Putative beta-D-xylosidase 7 (LOC100191418), Zea mays

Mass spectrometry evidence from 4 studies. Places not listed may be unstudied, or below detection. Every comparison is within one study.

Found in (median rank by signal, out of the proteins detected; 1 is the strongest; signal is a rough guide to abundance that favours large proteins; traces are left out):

  root (Zea mays with Herbaspirillum seropedicae); #580 of 1000 (1 study)
  root; #960 of 1600 (2 studies, 620 to 1300)
  leaf; #960 of 1500 (1 study)

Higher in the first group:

  roots of maize seedlings (var. Dekalb 7815) grown in CaCl2 solution; Herbaspirillum seropedicae HRC54 inoculation vs uninoculated: 1.9-fold (n=3)

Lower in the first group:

  leaves of popcorn maize seedlings of the osmotic-tolerant inbred line 1824-2; PEG osmotic stress vs control in tolerant line: 1.8-fold (n=3)
  leaves of popcorn maize seedlings of the osmotic-sensitive inbred line 1877-3; PEG osmotic stress vs control in sensitive line: 1.9-fold (n=3)
  roots of popcorn inbred line P2 (high nitrogen use efficiency) at V6 stage; low nitrogen (10% N) vs high nitrogen (100% N): quantified only in P2 high N (n=3)